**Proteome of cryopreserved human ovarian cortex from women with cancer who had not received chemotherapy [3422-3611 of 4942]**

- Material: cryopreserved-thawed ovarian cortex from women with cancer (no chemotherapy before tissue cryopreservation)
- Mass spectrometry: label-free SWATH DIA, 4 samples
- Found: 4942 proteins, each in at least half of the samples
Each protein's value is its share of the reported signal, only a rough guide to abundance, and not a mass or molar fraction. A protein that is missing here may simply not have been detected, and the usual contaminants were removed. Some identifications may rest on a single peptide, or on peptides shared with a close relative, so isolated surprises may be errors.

{"gene": "MFGE8", "protein": "Lactadherin", "amount (ppm)": 21, "detected in": "4/4"}
{"gene": "TNPO2", "protein": "Transportin-2", "amount (ppm)": 21, "detected in": "4/4"}
{"gene": "MRPS22", "protein": "Small ribosomal subunit protein mS22", "amount (ppm)": 21, "detected in": "4/4"}
{"gene": "MRPS31", "protein": "Small ribosomal subunit protein mS31", "amount (ppm)": 21, "detected in": "4/4"}
{"gene": "NUP210", "protein": "Nuclear pore membrane glycoprotein 210", "amount (ppm)": 21, "detected in": "4/4"}
{"gene": "CTSH", "protein": "Pro-cathepsin H", "amount (ppm)": 21, "detected in": "4/4"}
{"gene": "NAA50", "protein": "N-alpha-acetyltransferase 50", "amount (ppm)": 21, "detected in": "4/4"}
{"gene": "C2orf49", "protein": "Ashwin", "amount (ppm)": 21, "detected in": "4/4"}
{"gene": "VPS8", "protein": "Vacuolar protein sorting-associated protein 8 homolog", "amount (ppm)": 21, "detected in": "4/4"}
{"gene": "DOCK5", "protein": "Dedicator of cytokinesis protein 5", "amount (ppm)": 21, "detected in": "4/4"}
{"gene": "PRRC1", "protein": "Protein PRRC1", "amount (ppm)": 21, "detected in": "4/4"}
{"gene": "PAK1IP1", "protein": "p21-activated protein kinase-interacting protein 1", "amount (ppm)": 21, "detected in": "4/4"}
{"gene": "KAT8", "protein": "Histone acetyltransferase KAT8", "amount (ppm)": 21, "detected in": "4/4"}
{"gene": "IFITM2", "protein": "Interferon-induced transmembrane protein 2", "amount (ppm)": 21, "detected in": "3/4"}
{"gene": "AGFG2", "protein": "Arf-GAP domain and FG repeat-containing protein 2", "amount (ppm)": 21, "detected in": "4/4"}
{"gene": "EIF4G3", "protein": "Eukaryotic translation initiation factor 4 gamma 3", "amount (ppm)": 21, "detected in": "4/4"}
{"gene": "THEM6", "protein": "Protein THEM6", "amount (ppm)": 21, "detected in": "4/4"}
{"gene": "CDS2", "protein": "Phosphatidate cytidylyltransferase 2", "amount (ppm)": 21, "detected in": "4/4"}
{"gene": "FBXO2", "protein": "F-box only protein 2", "amount (ppm)": 21, "detected in": "4/4"}
{"gene": "CBFB", "protein": "Core-binding factor subunit beta", "amount (ppm)": 21, "detected in": "4/4"}
{"gene": "TSC22D1", "protein": "TSC22 domain family protein 1", "amount (ppm)": 21, "detected in": "4/4"}
{"gene": "CAP2", "protein": "Adenylyl cyclase-associated protein 2", "amount (ppm)": 21, "detected in": "4/4"}
{"gene": "TBC1D13", "protein": "TBC1 domain family member 13", "amount (ppm)": 21, "detected in": "4/4"}
{"gene": "MRPS2", "protein": "Small ribosomal subunit protein uS2m", "amount (ppm)": 21, "detected in": "4/4"}
{"gene": "NUDCD1", "protein": "NudC domain-containing protein 1", "amount (ppm)": 20, "detected in": "4/4"}
{"gene": "TLE1", "protein": "Transducin-like enhancer protein 1", "amount (ppm)": 20, "detected in": "4/4"}
{"gene": "DERA", "protein": "Deoxyribose-phosphate aldolase", "amount (ppm)": 20, "detected in": "4/4"}
{"gene": "UCHL3", "protein": "Ubiquitin carboxyl-terminal hydrolase isozyme L3", "amount (ppm)": 20, "detected in": "4/4"}
{"gene": "INSR", "protein": "Insulin receptor", "amount (ppm)": 20, "detected in": "4/4"}
{"gene": "PTP4A2", "protein": "Protein tyrosine phosphatase type IVA 2", "amount (ppm)": 20, "detected in": "4/4"}
{"gene": "POM121C", "protein": "Nuclear envelope pore membrane protein POM 121C", "amount (ppm)": 20, "detected in": "3/4"}
{"gene": "MRPL9", "protein": "Large ribosomal subunit protein bL9m", "amount (ppm)": 20, "detected in": "4/4"}
{"gene": "UPF2", "protein": "Regulator of nonsense transcripts 2", "amount (ppm)": 20, "detected in": "4/4"}
{"gene": "COX6A1", "protein": "Cytochrome c oxidase subunit 6A1, mitochondrial", "amount (ppm)": 20, "detected in": "4/4"}
{"gene": "LTBP1", "protein": "Latent-transforming growth factor beta-binding protein 1", "amount (ppm)": 20, "detected in": "4/4"}
{"gene": "RXRB", "protein": "Retinoic acid receptor RXR-beta", "amount (ppm)": 20, "detected in": "4/4"}
{"gene": "NF2", "protein": "Merlin", "amount (ppm)": 20, "detected in": "4/4"}
{"gene": "CYP27A1", "protein": "Sterol 26-hydroxylase, mitochondrial", "amount (ppm)": 20, "detected in": "4/4"}
{"gene": "UBA5", "protein": "Ubiquitin-like modifier-activating enzyme 5", "amount (ppm)": 20, "detected in": "4/4"}
{"gene": "EMC8", "protein": "ER membrane protein complex subunit 8", "amount (ppm)": 20, "detected in": "4/4"}
{"gene": "GALNT1", "protein": "Polypeptide N-acetylgalactosaminyltransferase 1", "amount (ppm)": 20, "detected in": "3/4"}
{"gene": "NIP7", "protein": "60S ribosome subunit biogenesis protein NIP7 homolog", "amount (ppm)": 20, "detected in": "4/4"}
{"gene": "RAB2B", "protein": "Ras-related protein Rab-2B", "amount (ppm)": 20, "detected in": "4/4"}
{"gene": "PRTFDC1", "protein": "Phosphoribosyltransferase domain-containing protein 1", "amount (ppm)": 20, "detected in": "4/4"}
{"gene": "E7EVH7", "protein": "Kinesin light chain", "amount (ppm)": 20, "detected in": "4/4"}
{"gene": "CCDC93", "protein": "Coiled-coil domain-containing protein 93", "amount (ppm)": 20, "detected in": "4/4"}
{"gene": "KIRREL1", "protein": "Kin of IRRE-like protein 1", "amount (ppm)": 20, "detected in": "4/4"}
{"gene": "AKAP8L", "protein": "A-kinase anchor protein 8-like", "amount (ppm)": 20, "detected in": "4/4"}
{"gene": "SIRT2", "protein": "NAD-dependent protein deacetylase sirtuin-2", "amount (ppm)": 20, "detected in": "4/4"}
{"gene": "BORCS7", "protein": "BLOC-1-related complex subunit 7", "amount (ppm)": 20, "detected in": "4/4"}
{"gene": "ABCC3", "protein": "ATP-binding cassette sub-family C member 3", "amount (ppm)": 20, "detected in": "4/4"}
{"gene": "TMSB15A", "protein": "Thymosin beta-15A", "amount (ppm)": 20, "detected in": "4/4"}
{"gene": "MEPCE", "protein": "7SK snRNA methylphosphate capping enzyme", "amount (ppm)": 20, "detected in": "4/4"}
{"gene": "NCKIPSD", "protein": "NCK-interacting protein with SH3 domain", "amount (ppm)": 20, "detected in": "4/4"}
{"gene": "DNTTIP2", "protein": "Deoxynucleotidyltransferase terminal-interacting protein 2", "amount (ppm)": 20, "detected in": "4/4"}
{"gene": "MCM7", "protein": "DNA replication licensing factor MCM7", "amount (ppm)": 20, "detected in": "4/4"}
{"gene": "AKR1C2", "protein": "Aldo-keto reductase family 1 member C2", "amount (ppm)": 20, "detected in": "4/4"}
{"gene": "UBP1", "protein": "Upstream-binding protein 1", "amount (ppm)": 20, "detected in": "4/4"}
{"gene": "CARS1", "protein": "Cysteine--tRNA ligase, cytoplasmic", "amount (ppm)": 20, "detected in": "4/4"}
{"gene": "DNAJC3", "protein": "DnaJ homolog subfamily C member 3", "amount (ppm)": 20, "detected in": "4/4"}
{"gene": "UBR7", "protein": "Putative E3 ubiquitin-protein ligase UBR7", "amount (ppm)": 20, "detected in": "4/4"}
{"gene": "MSRA", "protein": "Mitochondrial peptide methionine sulfoxide reductase", "amount (ppm)": 20, "detected in": "4/4"}
{"gene": "TIMM22", "protein": "Mitochondrial import inner membrane translocase subunit Tim22", "amount (ppm)": 20, "detected in": "4/4"}
{"gene": "UTP4", "protein": "U3 small nucleolar RNA-associated protein 4 homolog", "amount (ppm)": 20, "detected in": "4/4"}
{"gene": "USP8", "protein": "Ubiquitin carboxyl-terminal hydrolase 8", "amount (ppm)": 20, "detected in": "4/4"}
{"gene": "MCMBP", "protein": "Mini-chromosome maintenance complex-binding protein", "amount (ppm)": 20, "detected in": "4/4"}
{"gene": "SDF2", "protein": "Stromal cell-derived factor 2", "amount (ppm)": 20, "detected in": "4/4"}
{"gene": "ELAC2", "protein": "Zinc phosphodiesterase ELAC protein 2", "amount (ppm)": 20, "detected in": "4/4"}
{"gene": "FGD4", "protein": "FYVE, RhoGEF and PH domain-containing protein 4", "amount (ppm)": 20, "detected in": "4/4"}
{"gene": "PHKB", "protein": "Phosphorylase b kinase regulatory subunit beta", "amount (ppm)": 20, "detected in": "3/4"}
{"gene": "RXRA", "protein": "Retinoic acid receptor RXR-alpha", "amount (ppm)": 20, "detected in": "4/4"}
{"gene": "MRPL19", "protein": "Large ribosomal subunit protein bL19m", "amount (ppm)": 20, "detected in": "4/4"}
{"gene": "NFASC", "protein": "Neurofascin", "amount (ppm)": 20, "detected in": "3/4"}
{"gene": "SEC24B", "protein": "Protein transport protein Sec24B", "amount (ppm)": 20, "detected in": "4/4"}
{"gene": "EXOSC1", "protein": "Exosome complex component CSL4", "amount (ppm)": 20, "detected in": "4/4"}
{"gene": "ATAD3B", "protein": "ATPase family AAA domain-containing protein 3B", "amount (ppm)": 20, "detected in": "4/4"}
{"gene": "PAK1", "protein": "Serine/threonine-protein kinase PAK 1", "amount (ppm)": 20, "detected in": "4/4"}
{"gene": "KRI1", "protein": "Protein KRI1 homolog", "amount (ppm)": 20, "detected in": "3/4"}
{"gene": "ZC3H13", "protein": "Zinc finger CCCH domain-containing protein 13", "amount (ppm)": 20, "detected in": "4/4"}
{"gene": "COMMD10", "protein": "COMM domain-containing protein 10", "amount (ppm)": 20, "detected in": "4/4"}
{"gene": "MT-ND2", "protein": "NADH-ubiquinone oxidoreductase chain 2", "amount (ppm)": 20, "detected in": "4/4"}
{"gene": "SAMD4B", "protein": "Protein Smaug homolog 2", "amount (ppm)": 20, "detected in": "4/4"}
{"gene": "DCTN5", "protein": "Dynactin subunit 5", "amount (ppm)": 20, "detected in": "4/4"}
{"gene": "EMC2", "protein": "ER membrane protein complex subunit 2", "amount (ppm)": 20, "detected in": "4/4"}
{"gene": "GIT2", "protein": "ARF GTPase-activating protein GIT2", "amount (ppm)": 20, "detected in": "4/4"}
{"gene": "PIN4", "protein": "Peptidyl-prolyl cis-trans isomerase NIMA-interacting 4", "amount (ppm)": 20, "detected in": "4/4"}
{"gene": "ACSL3", "protein": "Fatty acid CoA ligase Acsl3", "amount (ppm)": 20, "detected in": "4/4"}
{"gene": "RBCK1", "protein": "RanBP-type and C3HC4-type zinc finger-containing protein 1", "amount (ppm)": 20, "detected in": "4/4"}
{"gene": "PPM1A", "protein": "Protein phosphatase 1A", "amount (ppm)": 20, "detected in": "4/4"}
{"gene": "MOCS2", "protein": "Molybdopterin synthase sulfur carrier subunit", "amount (ppm)": 20, "detected in": "4/4"}
{"gene": "CDC73", "protein": "Parafibromin", "amount (ppm)": 20, "detected in": "4/4"}
{"gene": "REPS1", "protein": "RalBP1-associated Eps domain-containing protein 1", "amount (ppm)": 20, "detected in": "4/4"}
{"gene": "AHCYL2", "protein": "Adenosylhomocysteinase 3", "amount (ppm)": 20, "detected in": "4/4"}
{"gene": "PIK3R2", "protein": "Phosphatidylinositol 3-kinase regulatory subunit beta", "amount (ppm)": 19, "detected in": "4/4"}
{"gene": "EMC4", "protein": "ER membrane protein complex subunit 4", "amount (ppm)": 19, "detected in": "4/4"}
{"gene": "NDUFAF3", "protein": "NADH dehydrogenase [ubiquinone] 1 alpha subcomplex assembly factor 3", "amount (ppm)": 19, "detected in": "4/4"}
{"gene": "MTPAP", "protein": "Poly(A) RNA polymerase, mitochondrial", "amount (ppm)": 19, "detected in": "4/4"}
{"gene": "BRMS1L", "protein": "Breast cancer metastasis-suppressor 1-like protein", "amount (ppm)": 19, "detected in": "4/4"}
{"gene": "ZCCHC8", "protein": "Zinc finger CCHC domain-containing protein 8", "amount (ppm)": 19, "detected in": "4/4"}
{"gene": "HTRA1", "protein": "Serine protease HTRA1", "amount (ppm)": 19, "detected in": "4/4"}
{"gene": "FXR2", "protein": "RNA-binding protein FXR2", "amount (ppm)": 19, "detected in": "4/4"}
{"gene": "DHTKD1", "protein": "2-oxoadipate dehydrogenase complex component E1", "amount (ppm)": 19, "detected in": "4/4"}
{"gene": "SH2B1", "protein": "SH2B adapter protein 1", "amount (ppm)": 19, "detected in": "4/4"}
{"gene": "LRWD1", "protein": "Leucine-rich repeat and WD repeat-containing protein 1", "amount (ppm)": 19, "detected in": "4/4"}
{"gene": "CLPP", "protein": "ATP-dependent Clp protease proteolytic subunit, mitochondrial", "amount (ppm)": 19, "detected in": "4/4"}
{"gene": "ATP6V1E1", "protein": "V-type proton ATPase subunit E 1", "amount (ppm)": 19, "detected in": "4/4"}
{"gene": "HPF1", "protein": "Histone PARylation factor 1", "amount (ppm)": 19, "detected in": "4/4"}
{"gene": "IMPACT", "protein": "Protein IMPACT", "amount (ppm)": 19, "detected in": "4/4"}
{"gene": "PRRC2A", "protein": "Protein PRRC2A", "amount (ppm)": 19, "detected in": "4/4"}
{"gene": "GTF3C1", "protein": "General transcription factor 3C polypeptide 1", "amount (ppm)": 19, "detected in": "4/4"}
{"gene": "MAIP1", "protein": "m-AAA protease-interacting protein 1, mitochondrial", "amount (ppm)": 19, "detected in": "4/4"}
{"gene": "AAMP", "protein": "Angio-associated migratory cell protein", "amount (ppm)": 19, "detected in": "4/4"}
{"gene": "SERINC5", "protein": "Serine incorporator 5", "amount (ppm)": 19, "detected in": "4/4"}
{"gene": "FAM98A", "protein": "Protein FAM98A", "amount (ppm)": 19, "detected in": "4/4"}
{"gene": "RFX1", "protein": "MHC class II regulatory factor RFX1", "amount (ppm)": 19, "detected in": "4/4"}
{"gene": "MRPL47", "protein": "Large ribosomal subunit protein uL29m", "amount (ppm)": 19, "detected in": "4/4"}
{"gene": "MICAL3", "protein": "[F-actin]-monooxygenase MICAL3", "amount (ppm)": 19, "detected in": "4/4"}
{"gene": "C2CD5", "protein": "C2 domain-containing protein 5", "amount (ppm)": 19, "detected in": "4/4"}
{"gene": "PIP4K2C", "protein": "Phosphatidylinositol 5-phosphate 4-kinase type-2 gamma", "amount (ppm)": 19, "detected in": "4/4"}
{"gene": "APOL2", "protein": "Apolipoprotein L2", "amount (ppm)": 19, "detected in": "4/4"}
{"gene": "PIR", "protein": "Pirin", "amount (ppm)": 19, "detected in": "4/4"}
{"gene": "ACAA1", "protein": "3-ketoacyl-CoA thiolase, peroxisomal", "amount (ppm)": 19, "detected in": "4/4"}
{"gene": "PKP4", "protein": "Plakophilin-4", "amount (ppm)": 19, "detected in": "4/4"}
{"gene": "IMP4", "protein": "U3 small nucleolar ribonucleoprotein protein IMP4", "amount (ppm)": 19, "detected in": "4/4"}
{"gene": "NUBP2", "protein": "Cytosolic Fe-S cluster assembly factor NUBP2", "amount (ppm)": 19, "detected in": "4/4"}
{"gene": "ANAPC1", "protein": "Anaphase-promoting complex subunit 1", "amount (ppm)": 19, "detected in": "4/4"}
{"gene": "LSM14B", "protein": "Protein LSM14 homolog B", "amount (ppm)": 19, "detected in": "4/4"}
{"gene": "KIF2A", "protein": "Kinesin-like protein KIF2A", "amount (ppm)": 19, "detected in": "4/4"}
{"gene": "ERLEC1", "protein": "Endoplasmic reticulum lectin 1", "amount (ppm)": 19, "detected in": "4/4"}
{"gene": "MORC3", "protein": "MORC family CW-type zinc finger protein 3", "amount (ppm)": 19, "detected in": "4/4"}
{"gene": "NTHL1", "protein": "Endonuclease III-like protein 1", "amount (ppm)": 19, "detected in": "4/4"}
{"gene": "TRAPPC2L", "protein": "Trafficking protein particle complex subunit 2-like protein", "amount (ppm)": 19, "detected in": "3/4"}
{"gene": "PPP1R14B", "protein": "Protein phosphatase 1 regulatory subunit 14B", "amount (ppm)": 19, "detected in": "4/4"}
{"gene": "MMTAG2", "protein": "Multiple myeloma tumor-associated protein 2", "amount (ppm)": 19, "detected in": "4/4"}
{"gene": "YIPF3", "protein": "Protein YIPF3", "amount (ppm)": 19, "detected in": "4/4"}
{"gene": "SLC25A13", "protein": "Electrogenic aspartate/glutamate antiporter SLC25A13, mitochondrial", "amount (ppm)": 19, "detected in": "4/4"}
{"gene": "KRR1", "protein": "KRR1 small subunit processome component homolog", "amount (ppm)": 19, "detected in": "4/4"}
{"gene": "SCAMP3", "protein": "Secretory carrier-associated membrane protein 3", "amount (ppm)": 19, "detected in": "4/4"}
{"gene": "BRCC3", "protein": "Lys-63-specific deubiquitinase BRCC36", "amount (ppm)": 19, "detected in": "4/4"}
{"gene": "RHOT2", "protein": "Mitochondrial Rho GTPase 2", "amount (ppm)": 19, "detected in": "4/4"}
{"gene": "POLDIP2", "protein": "Polymerase delta-interacting protein 2", "amount (ppm)": 19, "detected in": "4/4"}
{"gene": "DRG1", "protein": "Developmentally-regulated GTP-binding protein 1", "amount (ppm)": 19, "detected in": "4/4"}
{"gene": "VPS52", "protein": "Vacuolar protein sorting-associated protein 52 homolog", "amount (ppm)": 19, "detected in": "4/4"}
{"gene": "IRF3", "protein": "Interferon regulatory factor 3", "amount (ppm)": 19, "detected in": "4/4"}
{"gene": "TSPYL1", "protein": "Testis-specific Y-encoded-like protein 1", "amount (ppm)": 19, "detected in": "3/4"}
{"gene": "PPIC", "protein": "Peptidyl-prolyl cis-trans isomerase C", "amount (ppm)": 19, "detected in": "4/4"}
{"gene": "NDUFAF4", "protein": "NADH dehydrogenase [ubiquinone] 1 alpha subcomplex assembly factor 4", "amount (ppm)": 19, "detected in": "4/4"}
{"gene": "IDUA", "protein": "Alpha-L-iduronidase", "amount (ppm)": 19, "detected in": "3/4"}
{"gene": "PDK3", "protein": "[Pyruvate dehydrogenase (acetyl-transferring)] kinase isozyme 3, mitochondrial", "amount (ppm)": 19, "detected in": "4/4"}
{"gene": "RRP15", "protein": "RRP15-like protein", "amount (ppm)": 19, "detected in": "4/4"}
{"gene": "TMEM230", "protein": "Transmembrane protein 230", "amount (ppm)": 19, "detected in": "4/4"}
{"gene": "DGKA", "protein": "Diacylglycerol kinase alpha", "amount (ppm)": 19, "detected in": "4/4"}
{"gene": "LCLAT1", "protein": "Lysocardiolipin acyltransferase 1", "amount (ppm)": 19, "detected in": "4/4"}
{"gene": "VPS72", "protein": "Vacuolar protein sorting-associated protein 72 homolog", "amount (ppm)": 19, "detected in": "4/4"}
{"gene": "TXNDC9", "protein": "Thioredoxin domain-containing protein 9", "amount (ppm)": 19, "detected in": "4/4"}
{"gene": "FNTB", "protein": "Protein farnesyltransferase subunit beta", "amount (ppm)": 19, "detected in": "4/4"}
{"gene": "CUL7", "protein": "Cullin-7", "amount (ppm)": 19, "detected in": "4/4"}
{"gene": "KCTD1", "protein": "BTB/POZ domain-containing protein KCTD1", "amount (ppm)": 19, "detected in": "4/4"}
{"gene": "GIPC1", "protein": "PDZ domain-containing protein GIPC1", "amount (ppm)": 19, "detected in": "4/4"}
{"gene": "NFU1", "protein": "NFU1 iron-sulfur cluster scaffold homolog, mitochondrial", "amount (ppm)": 19, "detected in": "4/4"}
{"gene": "PPP1R2", "protein": "Protein phosphatase inhibitor 2", "amount (ppm)": 19, "detected in": "4/4"}
{"gene": "PPP2R5C", "protein": "Serine/threonine-protein phosphatase 2A 56 kDa regulatory subunit gamma isoform", "amount (ppm)": 19, "detected in": "4/4"}
{"gene": "USP25", "protein": "Ubiquitin carboxyl-terminal hydrolase 25", "amount (ppm)": 19, "detected in": "4/4"}
{"gene": "CDC23", "protein": "Cell division cycle protein 23 homolog", "amount (ppm)": 19, "detected in": "4/4"}
{"gene": "CPNE2", "protein": "Copine-2", "amount (ppm)": 19, "detected in": "4/4"}
{"gene": "SREK1", "protein": "Splicing regulatory glutamine/lysine-rich protein 1", "amount (ppm)": 19, "detected in": "4/4"}
{"gene": "CDC42EP1", "protein": "Cdc42 effector protein 1", "amount (ppm)": 19, "detected in": "4/4"}
{"gene": "EFR3A", "protein": "Protein EFR3 homolog A", "amount (ppm)": 18, "detected in": "4/4"}
{"gene": "BCAT1", "protein": "Branched-chain-amino-acid aminotransferase, cytosolic", "amount (ppm)": 18, "detected in": "4/4"}
{"gene": "METTL26", "protein": "Methyltransferase-like 26", "amount (ppm)": 18, "detected in": "4/4"}
{"gene": "PPM1B", "protein": "Protein phosphatase 1B", "amount (ppm)": 18, "detected in": "4/4"}
{"gene": "ALG11", "protein": "GDP-Man:Man(3)GlcNAc(2)-PP-Dol alpha-1,2-mannosyltransferase", "amount (ppm)": 18, "detected in": "4/4"}
{"gene": "CNOT6", "protein": "CCR4-NOT transcription complex subunit 6", "amount (ppm)": 18, "detected in": "3/4"}
{"gene": "EEFSEC", "protein": "Selenocysteine-specific elongation factor", "amount (ppm)": 18, "detected in": "4/4"}
{"gene": "PPFIA1", "protein": "Liprin-alpha-1", "amount (ppm)": 18, "detected in": "4/4"}
{"gene": "CD2AP", "protein": "CD2-associated protein", "amount (ppm)": 18, "detected in": "4/4"}
{"gene": "SUMO4", "protein": "Small ubiquitin-related modifier 4", "amount (ppm)": 18, "detected in": "3/4"}
{"gene": "RABIF", "protein": "Guanine nucleotide exchange factor MSS4", "amount (ppm)": 18, "detected in": "4/4"}
{"gene": "CYGB", "protein": "Cytoglobin", "amount (ppm)": 18, "detected in": "4/4"}
{"gene": "SIRPA", "protein": "Tyrosine-protein phosphatase non-receptor type substrate 1", "amount (ppm)": 18, "detected in": "4/4"}
{"gene": "SDR39U1", "protein": "Epimerase family protein SDR39U1", "amount (ppm)": 18, "detected in": "4/4"}
{"gene": "TYMP", "protein": "Thymidine phosphorylase", "amount (ppm)": 18, "detected in": "4/4"}
{"gene": "PMM2", "protein": "Phosphomannomutase 2", "amount (ppm)": 18, "detected in": "4/4"}
{"gene": "ACSF3", "protein": "Malonate--CoA ligase ACSF3, mitochondrial", "amount (ppm)": 18, "detected in": "4/4"}
{"gene": "PHAF1", "protein": "Phagosome assembly factor 1", "amount (ppm)": 18, "detected in": "3/4"}
{"gene": "SETMAR", "protein": "Histone-lysine N-methyltransferase SETMAR", "amount (ppm)": 18, "detected in": "4/4"}
{"gene": "GOLGA2", "protein": "Golgin subfamily A member 2", "amount (ppm)": 18, "detected in": "4/4"}
{"gene": "DNAJB4", "protein": "DnaJ homolog subfamily B member 4", "amount (ppm)": 18, "detected in": "4/4"}
{"gene": "COMMD4", "protein": "COMM domain-containing protein 4", "amount (ppm)": 18, "detected in": "4/4"}
{"gene": "UTP23", "protein": "rRNA-processing protein UTP23 homolog", "amount (ppm)": 18, "detected in": "4/4"}